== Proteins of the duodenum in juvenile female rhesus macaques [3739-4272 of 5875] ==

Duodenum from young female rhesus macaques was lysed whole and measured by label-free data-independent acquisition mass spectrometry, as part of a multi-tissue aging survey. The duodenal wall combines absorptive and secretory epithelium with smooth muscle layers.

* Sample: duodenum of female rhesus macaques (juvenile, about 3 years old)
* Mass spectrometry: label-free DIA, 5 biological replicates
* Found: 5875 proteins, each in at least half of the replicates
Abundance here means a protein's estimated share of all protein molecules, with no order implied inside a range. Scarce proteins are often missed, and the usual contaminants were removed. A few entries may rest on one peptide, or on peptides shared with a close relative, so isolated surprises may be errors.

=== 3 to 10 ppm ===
Gene or accession,Description
A0A0H4LVG0,Immunglobulin light chain variable region
A0A1D5Q1T0,
A0A1D5Q2H6,
A0A1D5Q3Y4,
A0A1D5Q4H9,
A0A1D5Q5R7,
A0A1D5Q6B5,
A0A1D5Q6N4,
A0A1D5Q851,
A0A1D5Q9Q0,
A0A1D5QA49,
A0A1D5QBM6,
A0A1D5QBR1,
A0A1D5QBR3,
A0A1D5QD08,
A0A1D5QDB7,
A0A1D5QDQ6,
A0A1D5QFG0,
A0A1D5QFZ0,
A0A1D5QGF0,
A0A1D5QGZ9,
A0A1D5QJS5,
A0A1D5QLW6,
A0A1D5QLY0,
A0A1D5QM43,
A0A1D5QMW6,
A0A1D5QNQ0,
A0A1D5QQ96,
A0A1D5QT09,
A0A1D5QU54,
A0A1D5QUE9,
A0A1D5QV17,
A0A1D5QW74,
A0A1D5QWL9,
A0A1D5QWW6,
A0A1D5QXU4,
A0A1D5QYI3,
A0A1D5R167,
A0A1D5R1Z9,
A0A1D5R280,
A0A1D5R2N7,
A0A1D5R626,
A0A1D5R9B5,
A0A1D5R9T0,
A0A1D5RAN8,
A0A1D5RAY5,
A0A1D5RBI6,
A0A1D5RBL7,
A0A1D5RCM0,
A0A1D5RCM4,
A0A1D5RE25,
A0A1D5RG25,
A0A1D5RK71,
A0A1D5RK89,
AAK1,AP2 associated kinase 1
AARS2,Alanine--tRNA ligase
ABCC3,ATP binding cassette subfamily C member 3
ABHD6,Monoacylglycerol lipase ABHD6
ABO,"ABO, alpha 1-3-N-acetylgalactosaminyltransferase and alpha 1-3-galactosyltransferase"
ACOT8,Acyl-coenzyme A thioesterase 8
ACP5,Tartrate-resistant acid phosphatase type 5
ADAMDEC1,ADAM like decysin 1
ADGRE5,Adhesion G protein-coupled receptor E5
AGFG1,Arf-GAP domain and FG repeat-containing protein 1
AGO2,Protein argonaute-2
AGPAT5,1-acyl-sn-glycerol-3-phosphate acyltransferase epsilon
AKT1,RAC-alpha serine/threonine-protein kinase
ALPL,Alkaline phosphatase
ANKDD1A,Ankyrin repeat and death domain containing 1A
ANKH,ANKH inorganic pyrophosphate transport regulator
APP,Amyloid-beta A4 protein
AQP3,Aquaporin-3
AQR,RNA helicase aquarius
ARFGAP1,ADP-ribosylation factor GTPase-activating protein 1
ARHGAP25,Rho GTPase activating protein 25
ARHGAP27,Rho GTPase-activating protein 27
ARHGEF11,Rho guanine nucleotide exchange factor 11
ARHGEF6,Rho guanine nucleotide exchange factor 6
ARMCX3,Armadillo repeat-containing X-linked protein 3
ARPP19,cAMP-regulated phosphoprotein 19
ASCC3,Activating signal cointegrator 1 complex subunit 3
ASPDH,Aspartate dehydrogenase domain-containing protein
ASPSCR1,Tether containing UBX domain for GLUT4
ASRGL1,Isoaspartyl peptidase/L-asparaginase
ATE1,Arginyl-tRNA--protein transferase 1
ATG4B,Cysteine protease
ATG5,Autophagy protein 5
ATG7,Ubiquitin-like modifier-activating enzyme ATG7
ATP8B1,Phospholipid-transporting ATPase
ATPAF1,ATP synthase mitochondrial F1 complex assembly factor 1 isoform 1
ATRN,Attractin
ATXN10,Ataxin-10
ATXN2,Ataxin-2
AVEN,Apoptosis and caspase activation inhibitor
BABAM2,BRISC and BRCA1-A complex member 2
BAG5,BAG family molecular chaperone regulator 5
BAZ1B,Tyrosine-protein kinase BAZ1B
BET1,BET1 homolog
BPGM,Phosphoglycerate mutase
C11H12orf57,Protein C10
C12orf23,Transmembrane protein 263
C1H1orf198,Chromosome 1 C1orf198 homolog
C1S,Complement C1s
C4B,Complement C4-B preproprotein
CANT1,Soluble calcium-activated nucleotidase 1
CBLC,E3 ubiquitin-protein ligase CBL
CBS,Cystathionine beta-synthase
CCDC25,Coiled-coil domain-containing protein 25
CCZ1B,Vacuolar fusion protein CCZ1 homolog-like
CD200,OX-2 membrane glycoprotein
CDC27,Cell division cycle protein 27 homolog
CDC5L,Cell division cycle 5-like protein
CDH5,Cadherin 5
CDK6,cyclin-dependent kinase
CDK9,Cyclin-dependent kinase 9
CERS6,Ceramide synthase 6
CFD,Complement factor D
CGGBP1,CGG triplet repeat-binding protein 1
CIB1,Calcium and integrin-binding protein 1
CLASP2,CLIP-associating protein 1
CLN6,Calmodulin-like protein 4
CMC1,COX assembly mitochondrial protein
CNOT2,CCR4-NOT transcription complex subunit 2
CNPY4,Canopy FGF signaling regulator 4
CNTN1,Contactin-1
COG2,Conserved oligomeric Golgi complex subunit 2
COL6A6,Collagen type VI alpha 6 chain
COMMD1,COMM domain-containing protein 1
COMMD5,COMM domain-containing protein 5
COMMD7,COMM domain containing 7
COPS5,COP9 signalosome complex subunit 5
COX11,"Cytochrome c oxidase assembly protein COX11, mitochondrial"
CPE,Carboxypeptidase E
CPSF2,Cleavage and polyadenylation specificity factor subunit 2
CRMP1,Dihydropyrimidinase-related protein 1
CSNK1G3,non-specific serine/threonine protein kinase
CSNK2A2,Casein kinase II subunit alpha
CSTF1,Cleavage stimulation factor subunit 1
CUL1,Cullin-1
CUL4B,Cullin-4B
CUX1,Protein CASP
CWF19L1,CWF19-like protein 1
CXXC1,CXXC-type zinc finger protein 1
CYBA,Cytochrome b-245 light chain
CYGB,Cytoglobin
CYP20A1,Cytochrome P450 family 20 subfamily A member 1
D2HGDH,"D-2-hydroxyglutarate dehydrogenase, mitochondrial"
DAB2,DAB adaptor protein 2
DAP,Death-associated protein 1
DCK,Deoxycytidine kinase
DCLK2,Serine/threonine-protein kinase DCLK2
DDX18,ATP-dependent RNA helicase
DDX47,RNA helicase
DDX60,RNA helicase
DENND10,DENN domain containing 10
DENND4C,DENN domain containing 4C
DIP2B,Disco interacting B
DIS3L2,DIS3-like exonuclease 2
DNAJB2,DnaJ heat shock protein family (Hsp40) member B2
DNAJC13,DnaJ heat shock protein family (Hsp40) member C13
DOP1B,DOP1 leucine zipper like protein B
DPP9,dipeptidyl-peptidase IV
DYM,Dymeclin
EARS2,"Nondiscriminating glutamyl-tRNA synthetase EARS2, mitochondrial"
EEF1AKMT1,EEF1A lysine methyltransferase 1
EGK_00715,5-cytosine rRNA methyltransferase NSUN4
EGK_01226,U4/U6 small nuclear ribonucleoprotein Prp3
EGK_02217,Laminin subunit alpha-5
EGK_02484,E3 ubiquitin-protein ligase
EGK_02838,Ig-like domain-containing protein
EGK_03208,Ethanolamine kinase
EGK_03515,Tyrosine--tRNA ligase
EGK_03970,"Acyl-CoA synthetase short-chain family member 3, mitochondrial"
EGK_04022,Selenocysteine-specific elongation factor
EGK_04223,L-serine deaminase
EGK_04242,Serine/threonine-protein kinase TAO3
EGK_04344,Acetoacetyl-CoA synthetase
EGK_04544,Peptidyl-prolyl cis-trans isomerase
EGK_05038,Cleavage and polyadenylation specificity factor subunit 3
EGK_05434,Dysferlin
EGK_05476,Lipid droplet-regulating VLDL assembly factor AUP1
EGK_07301,Kynurenine--oxoglutarate transaminase 1
EGK_07800,Protein prune homolog 2
EGK_08042,Myb-binding protein 1A
EGK_08216,Zinc phosphodiesterase ELAC protein 2
EGK_08829,Formin like 1
EGK_09198,Pancreas/duodenum homeobox protein 1
EGK_09273,von Willebrand factor A domain-containing protein 8
EGK_10683,Hormone-sensitive lipase
EGK_11058,NADP-retinol dehydrogenase
EGK_11325,ADP-ribosylhydrolase ARH1
EGK_11359,E3 ubiquitin-protein ligase
EGK_12364,Transducin beta-like protein 3
EGK_13748,Large ribosomal subunit protein bL32m
EGK_13993,Immediate early response 3-interacting protein 1
EGK_14034,STAS domain-containing protein
EGK_14743,Anaphylatoxin-like domain-containing protein
EGK_14810,Ankyrin repeat and SAM domain-containing protein 1A
EGK_15149,"Probable arginine--tRNA ligase, mitochondrial"
EGK_15423,Histone deacetylase
EGK_15679,"Proton-coupled zinc antiporter SLC30A9, mitochondrial"
EGK_16049,HCV F-transactivated protein 1
EGK_16258,Aspartylglucosaminidase
EGK_16567,Microtubule-associated protein 1B
EGK_16678,Stabilin-1
EGK_16756,3'-5' RNA helicase YTHDC2
EGK_18190,Nidogen-2
EGK_18257,Cell cycle control protein
EGK_18436,Protein sel-1 homolog 1
EGK_18540,Fatty acid desaturase domain-containing protein
EGK_18630,Ig-like domain-containing protein
EGK_18884,Ankyrin-1
EGK_19045,Retinol dehydrogenase 10
EGK_19207,NudC domain-containing protein 1
EGK_20100,Shootin-1
EGK_21338,Ig-like domain-containing protein
EGLN1,hypoxia-inducible factor-proline dioxygenase
EIF2B2,Translation initiation factor eIF2B subunit beta
ELANE,"Elastase, neutrophil expressed"
ELMOD2,ELMO domain containing 2
ELP1,Elongator complex protein 1
EMG1,18S rRNA (pseudouridine(1248)-N1)-methyltransferase
EPHA7,Ephrin type-A receptor 7
EPM2AIP1,EPM2A interacting protein 1
ERBB2,Receptor protein-tyrosine kinase
ERG28,Ergosterol biosynthesis 28 homolog
ETV6,Transcription factor ETV6
EXOC1,Exocyst complex component 1
EXOSC10,Exosome complex component 10
F6QKR4,
F6QTW7,
F6RXM4,
F6S235,
F6TB74,
F6TNZ1,
F6U2S2,
F6UW16,
F6W898,
F6WK94,
F6WM46,
F6Z9D7,
F7ACM0,
F7AKV2,
F7CUI1,
F7DGV0,
F7DQV4,
F7DY68,
F7EBS1,
F7ERK5,
F7F4P7,
F7FXC0,
F7G828,
F7GFR4,
F7GGT6,
F7GK25,
F7GM05,
F7GX71,
F7GZF7,
F7HC82,
F7HIR8,
F7HJI6,
F7HRI3,
F7HS50,
FABP3,Fatty acid binding protein 3
FAF2,FAS-associated factor 2
FAM118B,Protein FAM118B
FAM210A,Protein FAM210A
FAM8A1,Family with sequence similarity 8 member A1
FARP2,"FERM, ARHGEF and pleckstrin domain-containing protein 2"
FBXO7,F-box only protein 7
FCGR3A,Low affinity immunoglobulin gamma Fc region receptor III-A
FCHO2,F-BAR domain only protein 2
FECH,Ferrochelatase
FGL2,Fibroleukin
FIBP,FGF1 intracellular binding protein
FKBP9,peptidylprolyl isomerase
FRZB,Secreted frizzled-related protein 3
FUT8,"Alpha-(1,6)-fucosyltransferase"
FXR1,RNA-binding protein FXR1
G7MIC8,
G7MNX2,
G7N8I5,
G7N9Z4,
G7NA88,
GALNT3,Polypeptide N-acetylgalactosaminyltransferase
GDPD3,Lysophospholipase D GDPD3
GEMIN5,Gem-associated protein 5
GGACT,Gamma-glutamylaminecyclotransferase
GIMAP7,"GTPase, IMAP family member 7"
GNPDA2,Glucosamine-6-phosphate isomerase
GOLGB1,Golgin subfamily B member 1
GPAA1,Glycosylphosphatidylinositol anchor attachment 1
GPT,Alanine aminotransferase 1
GTF2A1,Ral transcription factor IIA subunit 1
GTF2A2,Transcription initiation factor IIA subunit 2
GTF2B,Transcription initiation factor IIB
GTF2F1,Transcription initiation factor IIF subunit alpha
GTF3C3,General transcription factor 3C polypeptide 3 isoform 1
GUF1,GTP binding elongation factor GUF1
H9H2S9,Ig-like domain-containing protein
HACL1,2-hydroxyacyl-CoA lyase 1
HEATR1,HEAT repeat-containing protein 1
HEPH,ferroxidase
HERC4,HECT-type E3 ubiquitin transferase
HERPUD1,Homocysteine inducible ER protein with ubiquitin like domain 1
HGH1,HGH1 homolog
HINT3,Adenosine 5'-monophosphoramidase HINT3
HK2,Hexokinase-2
HOOK3,Protein Hook homolog 3
HSPA14,Heat shock 70 kDa protein 14
IK,IK cytokine
INPP4A,Inositol polyphosphate-4-phosphatase type I A
INPPL1,"Phosphatidylinositol 3,4,5-trisphosphate 5-phosphatase 2"
IRF4,Interferon regulatory factor 4
ITGAM,Integrin subunit alpha M
ITSN2,Intersectin 2
JAK1,Tyrosine-protein kinase
KANK1,KN motif and ankyrin repeat domains 1
KDELR1,ER lumen protein-retaining receptor
KIFBP,Nucleolar RNA helicase 2
KPNA1,Importin subunit alpha
KTN1,Kinectin isoform a
KYAT3,Kynurenine--oxoglutarate transaminase 3
LANCL2,LanC-like protein 2
LARS2,leucine--tRNA ligase
LOC114669852,Reticulocalbin-3
LOC722305,Ovostatin homolog 2-like
LPCAT2,Lysophosphatidylcholine acyltransferase 2
LRATD2,LRAT domain containing 2
LRRFIP1,LRR binding FLII interacting protein 1
LYPLAL1,palmitoyl-protein hydrolase
MACROH2A2,Core histone macro-H2A
MAPK8,Stress-activated protein kinase JNK
MAX,Protein max
MCM5,DNA replication licensing factor MCM5
MCMBP,Mini-chromosome maintenance complex-binding protein
MDK,Midkine
MFAP1,Microfibril associated protein 1
MFF,Mitochondrial fission factor
MFN1,Mitofusin 1
MGMT,Methylated-DNA--protein-cysteine methyltransferase
MICAL1,[F-actin]-monooxygenase MICAL1
MIER2,Phospholipid phosphatase 2
MMS19,MMS19 nucleotide excision repair protein
MROH1,Maestro heat like repeat family member 1
MRPL32,Large ribosomal subunit protein bL32m
MRPL57,Mitochondrial ribosomal protein L57
MRPS30,Mitochondrial ribosomal protein S30
MRPS34,"28S ribosomal protein S34, mitochondrial"
MRPS6,Small ribosomal subunit protein bS6m
MSH6,DNA mismatch repair protein
MTCH2,Mitochondrial carrier homolog 2
MUC1,Mucin-1
MX1,Interferon-induced GTP-binding protein Mx1
MYL6B,Myosin light chain 6B
MYO1G,Myosin IG
MYO5A,Unconventional myosin-Va
N4BP1,NEDD4-binding protein 1
NAA10,N-terminal amino-acid N(alpha)-acetyltransferase NatA
NARS2,Asparaginyl-tRNA synthetase
NAT1,arylamine N-acetyltransferase
NCF1,Neutrophil cytosolic factor 1
NENF,Neudesin
NFIA,Nuclear factor 1
NRAS,small monomeric GTPase
NRBP1,Nuclear receptor-binding protein
NRDC,Nardilysin convertase
NRM,Nurim
NRP1,Neuropilin
NT5DC3,5'-nucleotidase domain containing 3
NUMBL,NUMB like endocytic adaptor protein
NUP133,Nucleoporin 133
NUP37,Nucleoporin Nup37
NUP62,Nuclear pore glycoprotein p62
NWD2,NACHT and WD repeat domain-containing protein 2
OAS2,2'-5' oligoadenylate synthase
OGA,Protein O-GlcNAcase
OGFOD3,2-oxoglutarate and iron-dependent oxygenase domain-containing protein 3
OSBPL11,Oxysterol-binding protein
P2RX1,P2X purinoceptor
PAAF1,Proteasomal ATPase associated factor 1
PAFAH2,Platelet-activating factor acetylhydrolase
PAOX,Peroxisomal N(1)-acetyl-spermine/spermidine oxidase
PARD3,Partitioning defective 3 homolog
PARP14,Poly [ADP-ribose] polymerase
PDIA2,Protein disulfide-isomerase A2
PDS5A,PDS5 cohesin associated factor A
PELP1,"Proline, glutamate and leucine rich protein 1"
PENK,Proenkephalin-A
PGK2,Phosphoglycerate kinase
PHYHIP,Phytanoyl-CoA hydroxylase-interacting protein
PIR,Pirin
PKLR,Pyruvate kinase
PKN2,Serine/threonine-protein kinase N2
PLAAT4,Phospholipase A and acyltransferase 4
PODN,Podocan
POGLUT1,Protein O-glucosyltransferase 1
POLDIP2,Polymerase delta-interacting protein 2
POLR2D,DNA-directed RNA polymerase II subunit RPB4
POLR2H,"DNA-directed RNA polymerases I, II, and III subunit RPABC3"
PPIC,Peptidyl-prolyl cis-trans isomerase
PPP1R2,Protein phosphatase 1 regulatory inhibitor subunit 2
PPP4R2,Serine/threonine-protein phosphatase 4 regulatory subunit 2
PPP6R3,Protein phosphatase 6 regulatory subunit 3
PRC1,Protein regulator of cytokinesis 1
PRODH,Proline dehydrogenase
PRPF31,U4/U6 small nuclear ribonucleoprotein Prp31
PRPF4,U4/U6 small nuclear ribonucleoprotein Prp4
PSAT1,Phosphoserine aminotransferase
PSMD10,26S proteasome non-ATPase regulatory subunit 10
PTP4A2,protein-tyrosine-phosphatase
PTPN23,Tyrosine-protein phosphatase non-receptor type 23
PTPRF,Receptor-type tyrosine-protein phosphatase F
Q9GLR2,Demidefensin-3
QRSL1,"Glutamyl-tRNA(Gln) amidotransferase subunit A, mitochondrial"
RAB23,Ras-related protein Rab-23
RAB24,Ras-related protein Rab-24
RAB27A,small monomeric GTPase
RAB3GAP1,Rab3 GTPase-activating protein catalytic subunit
RAB3GAP2,RAB3 GTPase activating non-catalytic protein subunit 2
RAB43,Pre-mRNA-splicing factor ISY1 homolog
RABEPK,Rab9 effector protein with kelch motifs
RABL3,Rab-like protein 3
RALGAPB,Ral GTPase-activating protein subunit beta
RAP2C,Ras-related protein Rap-2
RBBP5,Retinoblastoma-binding protein 5
RBCK1,RANBP2-type and C3HC4-type zinc finger containing 1
RBM15,RNA-binding protein 15
RBM27,RNA-binding protein 27
RDH11,NADP-retinol dehydrogenase
RETREG3,Reticulophagy regulator family member 3
RFC3,Replication factor C subunit 3
RFC5,Replication factor C subunit 5
RFK,Riboflavin kinase
RHEB,GTP-binding protein Rheb
RNASE4,Ribonuclease 4
RNF213,E3 ubiquitin-protein ligase RNF213
RRP9,U3 small nucleolar RNA-interacting protein 2
RUSF1,RUS family member 1
S100A13,Protein S100-A13
SAE1,SUMO-activating enzyme subunit 1
SAP30BP,SAP30 binding protein
SCRN3,Secernin 3
SDCBP,Syndecan binding protein
SERPINA6,Corticosteroid-binding globulin
SFXN2,Sidoreflexin
SFXN4,Sideroflexin-4
SHOC2,Leucine-rich repeat protein SHOC-2
SIRT5,"NAD-dependent protein deacylase sirtuin-5, mitochondrial"
SLAIN2,SLAIN motif family member 2
SLC12A7,Solute carrier family 12 member 7
SLC13A2,Solute carrier family 13 member 2
SLC15A1,Solute carrier family 15 member 1
SLC26A2,Sulfate transporter
SLC27A1,Arachidonate--CoA ligase
SLC35C1,Solute carrier family 35 member C1
SLC35F6,Solute carrier family 35 member F6
SLTM,SAFB-like transcription modulator
SMAD4,Mothers against decapentaplegic homolog
SMARCA1,"SWI/SNF related, matrix associated, actin dependent regulator of chromatin, subfamily a, member 1"
SMARCA5,"SWI/SNF related, matrix associated, actin dependent regulator of chromatin, subfamily a, member 5"
SMPD3,Sphingomyelin phosphodiesterase 3
SMPX,Small muscular protein
SNAP29,Synaptosomal-associated protein 29
SNAPIN,SNARE-associated protein Snapin
SOAT2,O-acyltransferase
SPINT2,Kunitz-type protease inhibitor 2
SQSTM1,Sequestosome-1
SRPK2,SRSF protein kinase 2
SRR,Serine racemase
SSU72,RNA polymerase II subunit A C-terminal domain phosphatase SSU72
STAM,Signal transducing adapter molecule 1
STAMBP,STAM-binding protein
STAT2,Signal transducer and activator of transcription
STAT6,Signal transducer and activator of transcription
STK3,Serine/threonine-protein kinase 3
STK38,non-specific serine/threonine protein kinase
STK38L,non-specific serine/threonine protein kinase
STK4,Serine/threonine-protein kinase 4
STRIP1,Striatin-interacting protein 1
STRN4,Striatin-4
STX16,Aminopeptidase like 1
STX17,Syntaxin-17
STXBP2,Syntaxin binding protein 2
SVIP,Small VCP interacting protein
TBC1D17,TBC1 domain family member 17
TEP1,Telomerase protein component 1
THOC5,THO complex subunit 5
TIMM17B,Translocase of inner mitochondrial membrane 17B
TIMM21,Mitochondrial import inner membrane translocase subunit Tim21
TMBIM1,Transmembrane BAX inhibitor motif containing 1
TMEM106B,Transmembrane protein 106B
TMEM11,Transmembrane protein 11
TMEM214,Transmembrane protein 214 isoform 1
TNC,Tenascin
TNPO2,Transportin 2
TNS2,Tensin-2
TP53I3,Quinone oxidoreductase PIG3 isoform 1
TRABD,TraB domain containing
TRAF6,TNF receptor-associated factor 6
TRAPPC13,Trafficking protein particle complex subunit 13
TRAPPC2,Trafficking protein particle complex subunit 2
TRAPPC3,Trafficking protein particle complex subunit
TRAPPC4,Trafficking protein particle complex subunit
TRAPPC5,Trafficking protein particle complex subunit 5
TRAPPC6B,Trafficking protein particle complex subunit 6B
TRIAP1,TP53-regulated inhibitor of apoptosis 1
TRIM16,RING-type E3 ubiquitin transferase
TRMT1,tRNA (guanine(26)-N(2))-dimethyltransferase
TUBB4A,Tubulin beta chain
TXNIP,Thioredoxin-interacting protein
TXNL4A,Thioredoxin-like protein
UBAP2,Ubiquitin associated protein 2
UBE2Q2,F-box only protein 22 isoform a
UBLCP1,Ubiquitin-like domain-containing CTD phosphatase 1
UBQLN4,Ubiquilin-4
UCHL3,Ubiquitin carboxyl-terminal hydrolase
UCKL1,Uridine-cytidine kinase
UQCC3,Ubiquinol-cytochrome-c reductase complex assembly factor 3
VKORC1L1,vitamin-K-epoxide reductase (warfarin-sensitive)
WASHC3,WASH complex subunit 3
WDR11,WD repeat-containing protein 11
WDR44,WD repeat-containing protein 44
XPNPEP2,Xaa-Pro aminopeptidase 2
XPOT,Exportin-T
YIPF4,Protein YIPF
YLPM1,YLP motif-containing protein 1
YME1L1,ATP-dependent zinc metalloprotease YME1L1
YY1,YY1 transcription factor
ZBTB7B,Zinc finger and BTB domain-containing protein 7B
ZC3H11A,Zinc finger CCCH domain-containing protein 11A
ZC3H15,Zinc finger CCCH domain-containing protein 15
ZC3HC1,Zinc finger C3HC-type containing 1
ZNF326,DBIRD complex subunit ZNF326